Phb2 Prohibitin-2, Mus musculus (entries 1 to 275 of 551)

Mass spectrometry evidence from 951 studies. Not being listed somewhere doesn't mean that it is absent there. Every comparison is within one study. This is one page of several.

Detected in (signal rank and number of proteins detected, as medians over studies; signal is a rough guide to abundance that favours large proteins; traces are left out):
- type II pneumocytes; no. 21 of 1600 (1 study)
- hepatoma cells; no. 65 of 8600 (1 study)
- induced regulatory T cells; no. 53 of 3800 (1 study)
- Y1 cells; no. 59 of 3400 (1 study)
- gastric epithelial cells; no. 69 of 4400 (1 study)
- cancer-associated fibroblasts; no. 84 of 5500 (1 study)
- activated CD4+ T cells; no. 78 of 4600 (2 studies, 67 to 88)
- E0771 cells; no. 93 of 6000 (1 study)
- cultured hippocampal neurons; no. 83 of 4400 (1 study)
- proximal colon; no. 100 of 5900 (1 study)
- kidney tubules; no. 100 of 6100 (2 studies, 91 to 110)
- EpH4 cells; no. 57 of 1800 (1 study)
- MH22a cells; no. 120 of 6300 (1 study)
- N9 microglia; no. 120 of 6300 (1 study)
- distal colon; no. 120 of 6000 (1 study)
- IMG microglial cells; no. 160 of 7700 (2 studies, 95 to 220)
- intestinal epithelial cells; no. 160 of 7300 (1 study)
- Neuro-2a cells; no. 140 of 5200 (4 studies, 97 to 220)
- colon (Mus musculus with Citrobacter rodentium); no. 140 of 4700 (1 study)
- lung adenocarcinoma cells; no. 150 of 5500 (1 study)
- intestinal organoids; no. 140 of 4600 (3 studies, 120 to 340)
- LM3 cells; no. 150 of 5800 (1 study)
- mini-oocytes; no. 160 of 6000 (1 study)
- late 2-cell embryo; no. 150 of 5200 (2 studies, 120 to 170)
- late 1-cell embryo; no. 150 of 5200 (2 studies, 130 to 170)
- reprogrammed hepatocytes; no. 130 of 3800 (1 study)
- gastruloids; no. 150 of 5000 (1 study)
- CGR8 cells; no. 160 of 6000 (1 study)
- activated splenocytes; no. 160 of 5000 (1 study)
- Th17 cells; no. 150 of 4600 (2 studies, 110 to 190)
- activated T cells; no. 110 of 2300 (1 study)
- activated B cells; no. 200 of 7800 (2 studies, 190 to 210)
- primary neurons; no. 160 of 5000 (2 studies, 140 to 190)
- NSC-34 cells; no. 180 of 6300 (1 study)
- Purkinje cells; no. 120 of 2600 (1 study)
- MII oocytes; no. 170 of 5200 (3 studies, 150 to 270)
- immortalized macrophages; no. 140 of 3400 (2 studies, 110 to 170)
- hepatocytes; no. 150 of 3600 (6 studies, 58 to 900)
- J774A.1 cells; no. 140 of 3200 (2 studies, 110 to 160)
- osteoclasts; no. 140 of 3400 (1 study)
- BV-2 cells; no. 190 of 6000 (5 studies, 170 to 500)
- MIN6 cells; no. 190 of 5600 (2 studies, 160 to 210)
- fetal liver HSPCs; no. 160 of 3800 (1 study)
- mIMCD-3 cells; no. 180 of 5100 (2 studies, 150 to 220)
- iKras PDAC cells; no. 180 of 5100 (1 study)
- lymph node fibroblastic reticular cells; no. 140 of 2800 (1 study)
- hippocampal graft (Homo sapiens with Mus musculus); no. 230 of 7600 (1 study)
- hematopoietic progenitor cells; no. 210 of 6600 (1 study)
- hippocampal neurons; no. 220 of 7300 (2 studies, 110 to 340)
- spleen B cells; no. 200 of 5900 (2 studies, 160 to 240)
- RIL-175 cells; no. 120 of 1900 (1 study)
- Hepa 1-6 cells; no. 210 of 6100 (2 studies, 110 to 320)
- right ventricle; no. 190 of 4800 (4 studies, 170 to 450)
- kidney medullary cells; no. 180 of 4200 (1 study)
- KP-1 cells; no. 170 of 3600 (1 study)
- embryo; no. 200 of 5400 (2 studies, 200 to 210)
- intestinal crypt (Paneth cell-enriched); no. 87 of 1000 (1 study)
- germinal vesicle oocytes; no. 170 of 3800 (2 studies, 140 to 200)
- blastocyst; no. 180 of 4200 (5 studies, 140 to 370)
- small intestine epithelium; no. 180 of 4200 (2 studies, 140 to 220)
- colon epithelium (Mus musculus with Citrobacter rodentium); no. 220 of 6300 (1 study)
- diaphragm; no. 220 of 6100 (1 study)
- spinal cord stem cell cultures; no. 200 of 4900 (1 study)
- CT26 cells; no. 130 of 2100 (1 study)
- blood progenitor cells; no. 260 of 8300 (1 study)
- spermatogonia; no. 230 of 5900 (2 studies, 150 to 310)
- primary myoblasts; no. 210 of 5000 (2 studies, 120 to 300)
- CD8+ T cells; no. 240 of 6500 (15 studies, middle half 190 to 300)
- left ventricle; no. 210 of 4700 (6 studies, 170 to 450)
- left atrium; no. 220 of 5300 (2 studies, 190 to 250)
- GT1-7 cells; no. 180 of 3700 (1 study)
- BMA3.1A7 cells; no. 230 of 5500 (1 study)
- brown adipose tissue; no. 190 of 3800 (12 studies, middle half 130 to 270)
- heart left ventricle; no. 160 of 2500 (8 studies, middle half 120 to 190)
- Th2 cells; no. 260 of 7200 (2 studies, 210 to 320)
- pancreatic epithelial cells; no. 230 of 5400 (1 study)
- B cells; no. 240 of 6000 (3 studies, 61 to 390)
- thymus; no. 280 of 7800 (3 studies, 130 to 410)
- marginal zone B cells; no. 220 of 4900 (1 study)
- Ba/F3 cells; no. 220 of 4900 (3 studies, 180 to 310)
- lymph node T cells; no. 270 of 7000 (1 study)
- splenic marginal zone B cells; no. 220 of 4900 (1 study)
- right atrium; no. 240 of 5500 (2 studies, 200 to 280)
- Pfa1 cells; no. 200 of 4100 (1 study)
- head; no. 240 of 5800 (1 study)
- pulmonary artery smooth muscle cells; no. 150 of 2200 (1 study)
- liver-recruited macrophages; no. 220 of 4600 (1 study)
- cortical cultures (Mus musculus with Human alphaherpesvirus 1); no. 210 of 4100 (1 study)
- adipose tissue; no. 270 of 6500 (1 study)
- somites; no. 290 of 7500 (1 study)
- C2C12 cells; no. 260 of 6100 (2 studies, 190 to 330)
- fibroblasts; no. 260 of 6400 (2 studies, 260 to 270)
- T cells; no. 240 of 5100 (4 studies, 150 to 300)
- large intestine; no. 290 of 7300 (1 study)
- RAW264.7 cells (Mus musculus with Streptococcus suis); no. 180 of 2800 (1 study)
- MPC3 cells; no. 170 of 2500 (1 study)
- anterior presomitic mesoderm; no. 290 of 7500 (1 study)
- colon enterocytes; no. 130 of 1500 (1 study)
- intestinal villus; no. 110 of 1000 (1 study)
- embryonic stem cells; no. 240 of 4900 (26 studies, middle half 190 to 390)
- J774A.1 cells (Mus musculus with Mycobacterium smegmatis); no. 72 of 430 (1 study)
- mixed forebrain culture; no. 200 of 3300 (1 study)
- stomach; no. 300 of 7700 (3 studies, 290 to 520)
- colon epithelial cells; no. 240 of 4700 (5 studies, 54 to 690)
- posterior presomitic mesoderm; no. 300 of 7400 (1 study)
- cardiomyocytes; no. 140 of 1600 (4 studies, 88 to 310)
- KPK cells; no. 210 of 3700 (1 study)
- MEF cells; no. 260 of 5100 (1 study)
- brainstem; no. 250 of 5000 (2 studies, 200 to 300)
- colon crypt stem cells; no. 140 of 1600 (1 study)
- tenocytes; no. 290 of 6200 (1 study)
- morula; no. 180 of 2400 (4 studies, 140 to 820)
- cytotoxic T cells; no. 300 of 6600 (5 studies, 200 to 410)
- preCFU-E bone marrow progenitors; no. 250 of 4400 (1 study)
- back skin; no. 220 of 3600 (1 study)
- colon absorptive progenitor cells; no. 150 of 1600 (1 study)
- heart; no. 220 of 3300 (40 studies, middle half 180 to 270)
- kidney; no. 260 of 4600 (29 studies, middle half 180 to 300)
- kidney glomerulus; no. 360 of 8800 (1 study)
- liver; no. 260 of 4500 (97 studies, middle half 180 to 370)
- 3T3-L1 adipocytes; no. 210 of 3000 (1 study)
- glomeruli; no. 390 of 9700 (1 study)
- primary hepatocytes; no. 280 of 4900 (2 studies, 100 to 450)
- embryonic cerebral cortex; no. 310 of 6200 (2 studies, 200 to 420)
- AML12 cells; no. 250 of 4100 (3 studies, 210 to 410)
- cortical neurons; no. 280 of 4900 (9 studies, middle half 200 to 390)
- splenic red pulp macrophages; no. 320 of 6400 (1 study)
- ovary; no. 340 of 6900 (2 studies, 240 to 430)
- skeletal muscle fibers; no. 160 of 1500 (3 studies, 140 to 410)
- tail tendon; no. 200 of 2300 (1 study)
- muscle; no. 240 of 3500 (3 studies, 190 to 480)
- 8-cell embryo; no. 180 of 1900 (4 studies, 140 to 290)
- bone marrow-derived dendritic cells (Mus musculus with Murine coronavirus); no. 210 of 2600 (1 study)
- 4-cell embryo; no. 170 of 1700 (4 studies, 160 to 300)
- cortical cultures; no. 270 of 4200 (1 study)
- NIH-3T3 cells; no. 280 of 4600 (8 studies, middle half 240 to 350)
- submandibular gland; no. 260 of 3900 (1 study)
- neural progenitor cells; no. 260 of 4000 (2 studies, 140 to 380)
- CD4+ T cells; no. 320 of 6100 (9 studies, middle half 230 to 400)
- naive CD4+ T cells; no. 240 of 3500 (4 studies, 140 to 330)
- jejunum; no. 280 of 4500 (4 studies, 210 to 500)
- T-cell blasts; no. 270 of 4100 (1 study)
- heart infarct border zone; no. 230 of 2900 (1 study)
- neocortex; no. 310 of 5100 (1 study)
- embryonic fibroblasts; no. 300 of 4800 (26 studies, middle half 230 to 520)
- corpus callosum; no. 310 of 5100 (2 studies, 230 to 380)
- RAW264.7 cells; no. 270 of 3800 (6 studies, 140 to 400)
- metaphase II oocytes; no. 170 of 1600 (1 study)
- spermatocytes; no. 360 of 7000 (1 study)
- Hoxb8 progenitor cells; no. 300 of 4800 (1 study)
- bone marrow pro/pre-B cells; no. 290 of 4200 (1 study)
- B16-F10 cells; no. 380 of 7400 (1 study)
- triceps brachii muscle; no. 200 of 2000 (1 study)
- cardiac outflow tract; no. 360 of 6200 (1 study)
- lung tumor; no. 330 of 5000 (2 studies, 190 to 470)
- prefrontal cortex; no. 350 of 5600 (4 studies, 200 to 440)
- small cell lung cancer cells; no. 360 of 5700 (1 study)
- peritoneal macrophages; no. 390 of 6800 (1 study)
- ML-1 cells; no. 390 of 7000 (1 study)
- cerebral microvessels; no. 230 of 2300 (1 study)
- spinal cord macrophages; no. 430 of 8400 (1 study)
- Hoxb8-FL cells; no. 240 of 2600 (1 study)
- retinal progenitor cells; no. 330 of 4700 (1 study)
- skin fibroblasts; no. 350 of 5400 (1 study)
- olfactory bulb; no. 290 of 3600 (3 studies, 170 to 430)
- cultured microglia; no. 400 of 7000 (1 study)
- LLC cells; no. 360 of 5500 (1 study)
- PMJ2-R cells; no. 93 of 370 (1 study)
- sublingual gland; no. 310 of 3900 (1 study)
- macrophages; no. 370 of 5500 (2 studies, 250 to 480)
- reticulocytes; no. 220 of 2000 (1 study)
- spleen; no. 380 of 6100 (13 studies, middle half 260 to 450)
- pluripotent stem cells; no. 410 of 7000 (1 study)
- intestinal smooth muscle; no. 150 of 960 (1 study)
- gonadal adipose tissue; no. 400 of 6400 (1 study)
- dorsal root ganglion; no. 440 of 7900 (3 studies, 370 to 940)
- C2C12 myotubes; no. 300 of 3700 (4 studies, 84 to 380)
- brain; no. 330 of 4400 (46 studies, middle half 280 to 480)
- frontal cortex; no. 330 of 4200 (3 studies, 260 to 450)
- colon; no. 290 of 3300 (12 studies, middle half 260 to 350)
- hippocampus; no. 320 of 4100 (47 studies, middle half 250 to 410)
- hypothalamus; no. 320 of 3900 (9 studies, middle half 240 to 380)
- hippocampal slice culture; no. 210 of 1800 (1 study)
- subcutaneous white adipose tissue; no. 400 of 6100 (3 studies, 400 to 500)
- oocytes; no. 230 of 2000 (9 studies, middle half 160 to 300)
- glomerular endothelial cells; no. 330 of 4000 (1 study)
- neural stem cells; no. 310 of 3600 (4 studies, 230 to 480)
- kidney (Mus musculus with Mouse kidney parvovirus); no. 240 of 2100 (1 study)
- leukemia stem cells; no. 400 of 6100 (2 studies, 370 to 430)
- B16 cells; no. 390 of 5600 (1 study)
- hepatocellular carcinoma tumor; no. 170 of 1100 (1 study)
- colon secretory progenitor cells; no. 180 of 1100 (1 study)
- alveolar type 2 cells; no. 320 of 3700 (1 study)
- Hoxb8-derived neutrophils; no. 330 of 3900 (1 study)
- striatum; no. 360 of 4700 (11 studies, middle half 270 to 480)
- cecum; no. 340 of 4200 (1 study)
- naive CD8+ T cells; no. 370 of 4700 (2 studies, 270 to 470)
- muscle-tendon junction; no. 310 of 3400 (1 study)
- preosteoclasts; no. 400 of 5600 (1 study)
- alveolar macrophages; no. 340 of 4000 (1 study)
- natural killer cells; no. 360 of 4600 (2 studies, 240 to 480)
- granulosa cells; no. 310 of 3200 (1 study)
- thalamus; no. 390 of 5200 (2 studies, 360 to 420)
- extensor digitorum longus muscle; no. 320 of 3400 (2 studies, 200 to 430)
- peritoneal mast cells; no. 370 of 4700 (1 study)
- Pfa1 embryonic fibroblasts; no. 240 of 1900 (1 study)
- paw skin; no. 460 of 6900 (2 studies, 420 to 490)
- mesangial cells; no. 330 of 3500 (1 study)
- calvarial osteoblasts; no. 390 of 4800 (1 study)
- astrocytes; no. 460 of 6800 (2 studies, 180 to 740)
- tendon; no. 310 of 3000 (2 studies, 280 to 340)
- gonadal white adipocytes; no. 500 of 7600 (1 study)
- cerebral cortex; no. 380 of 4400 (16 studies, middle half 310 to 530)
- AML cells; no. 430 of 5600 (1 study)
- cortical projection neurons; no. 220 of 1400 (1 study)
- thoracic aorta; no. 380 of 4400 (2 studies, 210 to 550)
- colon tuft cells; no. 170 of 830 (1 study)
- 2-cell embryo; no. 250 of 1800 (2 studies, 170 to 330)
- embryo head; no. 500 of 7400 (1 study)
- NCU10K cells; no. 350 of 3600 (1 study)
- pancreatic islets; no. 440 of 5500 (7 studies, 180 to 830)
- brain endothelial cells; no. 360 of 3700 (6 studies, 150 to 530)
- skeletal muscle; no. 340 of 3200 (17 studies, middle half 290 to 440)
- 1-cell embryo; no. 270 of 2000 (2 studies, 170 to 360)
- bone marrow-derived macrophages; no. 360 of 3600 (13 studies, middle half 280 to 450)
- pancreatic cancer cells; no. 510 of 7100 (1 study)
- sperm; no. 390 of 4200 (3 studies, 240 to 450)
- bone marrow; no. 310 of 2600 (5 studies, 250 to 500)
- forebrain excitatory neurons; no. 420 of 4700 (1 study)
- forepaw; no. 360 of 3500 (1 study)
- intestine; no. 480 of 6000 (4 studies, 120 to 1100)
- spinal cord; no. 350 of 3300 (4 studies, 300 to 670)
- bEnd.3 cells; no. 450 of 5300 (2 studies, 350 to 550)
- aortic root; no. 300 of 2400 (1 study)
- cerebellum; no. 370 of 3600 (11 studies, middle half 350 to 470)
- gastrocnemius muscle; no. 340 of 3100 (6 studies, 300 to 430)
- neural retina; no. 490 of 6200 (2 studies, 430 to 550)
- peritoneal exudate cells; no. 430 of 4700 (1 study)
- cortical thymic epithelial cells; no. 340 of 2900 (1 study)
- CLU177 cells; no. 400 of 4100 (1 study)
- flexor digitorum brevis muscle; no. 260 of 1700 (1 study)
- preMegE bone marrow progenitors; no. 410 of 4200 (1 study)
- testis; no. 440 of 4800 (10 studies, middle half 320 to 580)
- spinal cord neural stem cells; no. 470 of 5400 (1 study)
- γδT17 cells; no. 500 of 6100 (1 study)
- glomerulus; no. 420 of 4200 (5 studies, 190 to 770)
- soleus muscle; no. 340 of 2700 (9 studies, middle half 180 to 360)
- ventral tegmental area; no. 360 of 3200 (1 study)
- bone marrow-derived dendritic cells; no. 350 of 2900 (2 studies, 200 to 510)
- bone marrow inflammatory monocytes; no. 540 of 6700 (1 study)
- pancreatic cancer organoids; no. 470 of 5100 (1 study)
- full-grown oocytes; no. 380 of 3200 (2 studies, 180 to 570)
- quadriceps muscle; no. 370 of 3100 (3 studies, 360 to 650)
- neuroblastoma tumor; no. 610 of 8200 (2 studies, 320 to 910)
- sciatic nerve; no. 540 of 6400 (5 studies, 430 to 970)
- lung tumor-derived cells; no. 290 of 1800 (1 study)
- lung fibroblasts; no. 570 of 7100 (1 study)
- inhibitory forebrain neurons; no. 420 of 3800 (1 study)
- dorsal root ganglion macrophages; no. 300 of 1900 (1 study)
- embryonic heart ventricle; no. 160 of 500 (1 study)
- MutuDC cells; no. 580 of 6400 (1 study)
- cortico-hippocampal neurons; no. 440 of 3800 (1 study)
- microglia; no. 550 of 5600 (10 studies, middle half 420 to 630)
- motor cortex; no. 330 of 2100 (1 study)
- pancreas; no. 510 of 4800 (4 studies, 340 to 640)
- circle of Willis; no. 470 of 4000 (1 study)
- dentate gyrus; no. 460 of 3800 (2 studies, 210 to 710)
- muscle stem cells; no. 580 of 5900 (2 studies, 490 to 660)
- bone marrow monocytes; no. 490 of 4100 (1 study)
- liver endothelial cells; no. 490 of 4100 (1 study)
- tibialis anterior muscle; no. 330 of 1900 (4 studies, 180 to 370)
- colonic mucus; no. 300 of 1500 (1 study)
- epididymal white adipose tissue; no. 540 of 4800 (5 studies, 370 to 600)
- superior mesenteric artery; no. 380 of 2400 (1 study)
- Paneth cells; no. 530 of 4600 (1 study)